## Small glutamine-rich tetratricopeptide repeat-containing protein alpha (Sgta) in Mus musculus (entries 1 to 207 of 415)

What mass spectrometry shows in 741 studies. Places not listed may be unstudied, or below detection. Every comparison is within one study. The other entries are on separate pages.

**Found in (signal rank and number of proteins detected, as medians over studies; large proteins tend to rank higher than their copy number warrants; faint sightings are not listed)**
* neural progenitor cells | no. 320 of 2400 (3 studies, 310 to 580)
* E0771 cells | no. 540 of 6000 (1 study)
* hippocampal neurons | no. 610 of 7300 (2 studies, 590 to 630)
* inhibitory forebrain neurons | no. 440 of 3800 (1 study)
* pancreatic cancer organoids | no. 530 of 5100 (1 study)
* embryonic cerebral cortex | no. 580 of 6200 (2 studies, 540 to 620)
* midbrain | no. 540 of 5100 (1 study)
* cardiac outflow tract | no. 630 of 6200 (1 study)
* neuroblastoma tumor | no. 740 of 8200 (2 studies, 570 to 920)
* Neuro-2a cells | no. 600 of 5200 (4 studies, 550 to 780)
* gonadal adipose tissue | no. 670 of 6400 (1 study)
* spermatogonia | no. 690 of 5900 (2 studies, 490 to 890)
* peripheral nerve | no. 500 of 2900 (1 study)
* skin fibroblasts | no. 680 of 5400 (1 study)
* olfactory bulb | no. 570 of 3600 (3 studies, 540 to 880)
* mini-oocytes | no. 750 of 6000 (1 study)
* neocortex | no. 720 of 5100 (1 study)
* intestine | no. 910 of 7800 (2 studies, 460 to 1400)
* dentate gyrus | no. 630 of 3800 (2 studies, 620 to 640)
* hepatoma cells | no. 960 of 8600 (1 study)
* bone marrow inflammatory monocytes | no. 860 of 6700 (1 study)
* embryo head | no. 910 of 7400 (1 study)
* cultured hippocampal neurons | no. 720 of 4400 (1 study)
* adipose tissue | no. 890 of 6500 (1 study)
* pancreatic epithelial cells | no. 820 of 5400 (1 study)
* lung adenocarcinoma cells | no. 840 of 5500 (1 study)
* mast cells | no. 930 of 6600 (1 study)
* astrocytes | no. 950 of 6800 (2 studies, 800 to 1100)
* C2C12 myoblasts | no. 480 of 1700 (1 study)
* cortical cultures (Mus musculus with Human alphaherpesvirus 1) | no. 740 of 4100 (1 study)
* immortalized bone marrow-derived macrophages | no. 770 of 4400 (5 studies, 630 to 3500)
* posterior presomitic mesoderm | no. 1000 of 7400 (1 study)
* Hepa 1-6 cells | no. 910 of 6100 (2 studies, 710 to 1100)
* MPC3 cells | no. 600 of 2500 (1 study)
* pluripotent stem cells | no. 990 of 7000 (1 study)
* somites | no. 1000 of 7500 (1 study)
* cortical neurons | no. 840 of 4900 (9 studies, middle half 530 to 1100)
* pancreatic cancer cells | no. 1000 of 7100 (1 study)
* intestinal crypts | no. 780 of 4100 (1 study)
* retinal progenitor cells | no. 840 of 4700 (1 study)
* mIMCD-3 cells | no. 860 of 5100 (2 studies, 650 to 1100)
* anterior presomitic mesoderm | no. 1100 of 7500 (1 study)
* NCU10K cells | no. 740 of 3600 (1 study)
* muscle stem cells | no. 950 of 5900 (2 studies, 860 to 1100)
* neural stem cells | no. 740 of 3600 (4 studies, 330 to 1100)
* cortical cultures | no. 660 of 2700 (2 studies, 590 to 740)
* subcutaneous white adipose tissue | no. 1000 of 6100 (3 studies, 720 to 1200)
* small cell lung cancer cells | no. 990 of 5700 (1 study)
* mammary tumor cells | no. 680 of 2800 (2 studies, 530 to 840)
* CLU177 cells | no. 840 of 4100 (1 study)
* embryo | no. 960 of 5400 (2 studies, 860 to 1100)
* ventral tegmental area | no. 760 of 3200 (1 study)
* thymus | no. 1200 of 7800 (3 studies, 740 to 1300)
* bEnd.3 cells | no. 990 of 5300 (2 studies, 700 to 1300)
* gonadal white adipocytes | no. 1200 of 7600 (1 study)
* brown adipose tissue | no. 840 of 3800 (12 studies, middle half 750 to 1000)
* peritoneal macrophages | no. 1100 of 6800 (1 study)
* IMG microglial cells | no. 1200 of 7700 (2 studies, 920 to 1500)
* BMA3.1A7 cells | no. 1000 of 5500 (1 study)
* spinal cord | no. 820 of 3400 (4 studies, 710 to 2200)
* frontal cortex | no. 930 of 4200 (3 studies, 670 to 1700)
* stomach | no. 1300 of 7700 (3 studies, 1200 to 1400)
* epididymal white adipose tissue | no. 1000 of 4800 (5 studies, 700 to 1500)
* lens | no. 800 of 3100 (2 studies, 710 to 890)
* iKras PDAC cells | no. 1000 of 5100 (1 study)
* embryonic fibroblasts | no. 1000 of 4800 (24 studies, middle half 890 to 1200)
* blastocyst | no. 950 of 4200 (5 studies, 500 to 1400)
* CD8+ T cells | no. 1200 of 6500 (14 studies, middle half 1100 to 1800)
* fibroblasts | no. 1200 of 6400 (2 studies, 930 to 1400)
* full-grown oocytes | no. 840 of 3200 (2 studies, 690 to 980)
* spinal cord neural stem cells | no. 1100 of 5400 (1 study)
* LLC cells | no. 1100 of 5500 (1 study)
* cortical neurons (Mus musculus with West Nile virus) | no. 1000 of 4800 (1 study)
* Hoxb8-derived macrophages | no. 1100 of 5100 (2 studies, 940 to 1200)
* spinal cord stem cell cultures | no. 1100 of 4900 (1 study)
* head | no. 1200 of 5800 (1 study)
* glomeruli | no. 1500 of 9700 (1 study)
* pericytes | no. 1100 of 5000 (1 study)
* muscle satellite cells | no. 790 of 2700 (1 study)
* striatum | no. 1100 of 4900 (10 studies, middle half 920 to 1300)
* hypothalamus | no. 960 of 3900 (9 studies, middle half 720 to 1400)
* morula | no. 760 of 2400 (4 studies, 600 to 1100)
* BV-2 cells | no. 1200 of 6000 (5 studies, 990 to 1500)
* prefrontal cortex | no. 1200 of 5600 (4 studies, 770 to 1700)
* MutuDC cells | no. 1200 of 6400 (1 study)
* macrophages | no. 1200 of 5500 (2 studies, 1100 to 1200)
* cerebellum | no. 940 of 3600 (11 studies, middle half 680 to 1400)
* thalamus | no. 1100 of 5200 (2 studies, 850 to 1400)
* cortico-hippocampal neurons | no. 960 of 3800 (1 study)
* renal proximal tubule cells | no. 710 of 2000 (1 study)
* GT1-7 cells | no. 960 of 3700 (1 study)
* ovary | no. 1300 of 6900 (2 studies, 1200 to 1500)
* splenic red pulp macrophages | no. 1300 of 6400 (1 study)
* prostate | no. 890 of 3100 (2 studies, 580 to 1200)
* small intestine | no. 1200 of 6000 (2 studies, 1100 to 1400)
* KPK cells | no. 980 of 3700 (1 study)
* skin | no. 1200 of 5500 (2 studies, 950 to 1500)
* C2C12 myotubes | no. 990 of 3700 (4 studies, 690 to 1200)
* embryonic stem cells | no. 1100 of 4900 (26 studies, middle half 850 to 1400)
* Hoxb8-FL cells | no. 840 of 2600 (1 study)
* MII oocytes | no. 1200 of 5200 (3 studies, 910 to 2900)
* orthotopic ovarian tumor | no. 500 of 930 (1 study)
* podocytes | no. 1400 of 7400 (1 study)
* lung fibroblasts | no. 1400 of 7100 (1 study)
* 8-cell embryo | no. 830 of 2400 (3 studies, 690 to 910)
* pancreatic islets | no. 1300 of 5900 (5 studies, 960 to 3400)
* gastruloids | no. 1200 of 5000 (1 study)
* B16-F10 cells | no. 1500 of 7400 (1 study)
* activated splenocytes | no. 1200 of 5000 (1 study)
* retina | no. 950 of 3100 (15 studies, middle half 850 to 1100)
* leukemia stem cells | no. 1300 of 6100 (2 studies, 1300 to 1400)
* cerebral cortex | no. 1200 of 5000 (13 studies, middle half 1000 to 1500)
* cortex | no. 1100 of 4200 (3 studies, 610 to 1100)
* oocytes | no. 790 of 2000 (7 studies, 380 to 1300)
* bone marrow-derived macrophages | no. 1200 of 5100 (11 studies, middle half 1200 to 1600)
* large intestine | no. 1500 of 7300 (1 study)
* brain | no. 1200 of 4400 (42 studies, middle half 850 to 1500)
* RAW264.7 cells | no. 1200 of 4900 (5 studies, 1100 to 2200)
* paw skin | no. 1500 of 6900 (2 studies, 1300 to 1700)
* NIH-3T3 cells | no. 1200 of 4600 (8 studies, middle half 1100 to 1400)
* B16 cells | no. 1300 of 5600 (1 study)
* Renca cells | no. 550 of 920 (1 study)
* sciatic nerve | no. 1300 of 5500 (6 studies, 820 to 1600)
* skeletal muscle | no. 1100 of 3600 (13 studies, middle half 820 to 1300)
* cytotoxic T cells | no. 1500 of 6600 (5 studies, 1400 to 2400)
* right ventricle | no. 1300 of 4900 (3 studies, 1300 to 1900)
* 3T3-L1 adipocytes | no. 1000 of 3000 (1 study)
* osteoclasts | no. 1100 of 3400 (1 study)
* reprogrammed hepatocytes | no. 1100 of 3800 (1 study)
* neural retina | no. 1500 of 6200 (2 studies, 1100 to 1900)
* nucleus accumbens | no. 770 of 1700 (4 studies, 740 to 1500)
* blood progenitor cells | no. 1700 of 8300 (1 study)
* medial forebrain bundle | no. 720 of 1500 (1 study)
* diaphragm | no. 1500 of 6100 (1 study)
* jejunum | no. 1400 of 5400 (3 studies, 1000 to 3700)
* hippocampus | no. 1200 of 4100 (47 studies, middle half 890 to 1500)
* primary myoblasts | no. 1300 of 5000 (2 studies, 650 to 2000)
* 2-cell embryo | no. 900 of 2200 (1 study)
* spermatocytes | no. 1600 of 7000 (1 study)
* CGR8 cells | no. 1500 of 6000 (1 study)
* 4-cell embryo | no. 870 of 2000 (3 studies, 660 to 910)
* round spermatids | no. 1500 of 6100 (2 studies, 1200 to 1900)
* Ba/F3 cells | no. 1400 of 4900 (3 studies, 1100 to 1400)
* hematopoietic progenitor cells | no. 1600 of 6600 (1 study)
* testis | no. 1400 of 5200 (9 studies, middle half 1200 to 1700)
* NSC-34 cells | no. 1600 of 6300 (1 study)
* microglia | no. 1500 of 6100 (8 studies, middle half 1400 to 1800)
* sperm | no. 1300 of 4200 (3 studies, 740 to 2000)
* liver sinusoidal endothelial cells | no. 1600 of 6500 (1 study)
* CD4+ T cells | no. 1700 of 7100 (7 studies, 1400 to 3100)
* left ventricle | no. 1400 of 4800 (5 studies, 830 to 1600)
* rectus femoris muscle | no. 1000 of 2700 (1 study)
* hippocampal CA pyramidal cell layer | no. 1200 of 3800 (1 study)
* CT26 cells | no. 920 of 2100 (1 study)
* dorsal root ganglion | no. 1800 of 7900 (3 studies, 1500 to 1900)
* heart | no. 1200 of 3800 (30 studies, middle half 1000 to 1600)
* bone marrow pro/pre-B cells | no. 1300 of 4200 (1 study)
* immortalized macrophages | no. 1400 of 4900 (1 study)
* cortical thymic epithelial cells | no. 1100 of 2900 (1 study)
* LM3 cells | no. 1500 of 5800 (1 study)
* MIN6 cells | no. 1500 of 5600 (2 studies, 740 to 2300)
* intestinal organoids | no. 1400 of 4600 (3 studies, 1400 to 1800)
* γδT17 cells | no. 1600 of 6100 (1 study)
* ML-1 cells | no. 1700 of 7000 (1 study)
* preCFU-E bone marrow progenitors | no. 1400 of 4400 (1 study)
* cultured microglia | no. 1700 of 7000 (1 study)
* colon (Mus musculus with Citrobacter rodentium) | no. 1400 of 4700 (1 study)
* intestinal epithelial cells | no. 1800 of 7300 (1 study)
* colon epithelial cells | no. 1700 of 6800 (3 studies, 1300 to 1900)
* calvarial osteoblasts | no. 1500 of 4800 (1 study)
* AML12 cells | no. 1400 of 4100 (3 studies, 900 to 1400)
* kidney glomerulus | no. 2000 of 8800 (1 study)
* lung | no. 1600 of 5700 (18 studies, middle half 1400 to 2400)
* heart left ventricle | no. 1400 of 4200 (3 studies, 830 to 3500)
* cerebrospinal fluid | no. 1100 of 2800 (1 study)
* lung tumor | no. 1500 of 5000 (2 studies, 1100 to 2000)
* cortical projection neurons | no. 820 of 1400 (1 study)
* spleen | no. 1700 of 6300 (12 studies, middle half 1300 to 2100)
* peritoneal mast cells | no. 1500 of 4700 (1 study)
* kidney abscess (Mus musculus with Staphylococcus aureus) | no. 990 of 2100 (1 study)
* lymph node T cells | no. 1800 of 7000 (1 study)
* activated B cells | no. 1900 of 7800 (2 studies, 1700 to 2200)
* caudate putamen | no. 830 of 1500 (1 study)
* spleen T cells | no. 1300 of 3300 (1 study)
* Pfa1 cells | no. 1400 of 4100 (1 study)
* dentate gyrus granule cell layer | no. 1400 of 3700 (1 study)
* TtT/GF cells | no. 980 of 2000 (1 study)
* reticulocytes | no. 990 of 2000 (1 study)
* blood plasma | no. 1100 of 2400 (1 study)
* muscle | no. 1300 of 3500 (2 studies, 1100 to 1500)
* femur | no. 1800 of 6200 (1 study)
* tail tendon | no. 1100 of 2300 (1 study)
* kidney tubules | no. 1800 of 6100 (2 studies, 1700 to 1900)
* Hoxb8 progenitor cells | no. 1600 of 4800 (1 study)
* Pfa1 embryonic fibroblasts | no. 1200 of 2800 (1 study)
* pre-B cells | no. 1300 of 3000 (2 studies, 1000 to 1500)
* preosteoclasts | no. 1700 of 5600 (1 study)
* forebrain | no. 1600 of 4700 (2 studies, 890 to 2300)
* preMegE bone marrow progenitors | no. 1500 of 4200 (1 study)
* fetal liver HSPCs | no. 1400 of 3800 (1 study)
* corpus callosum | no. 1700 of 5100 (2 studies, 1200 to 2100)
* ventral mesencephalon | no. 900 of 1500 (1 study)
* forearm bone | no. 1900 of 6400 (1 study)
* tenocytes | no. 1900 of 6200 (1 study)
* bone marrow | no. 1600 of 4400 (4 studies, 1400 to 2000)
* cortical GFP-negative cells | no. 1500 of 3900 (2 studies, 1400 to 1600)
* late 2-cell embryo | no. 1700 of 5200 (2 studies, 790 to 2700)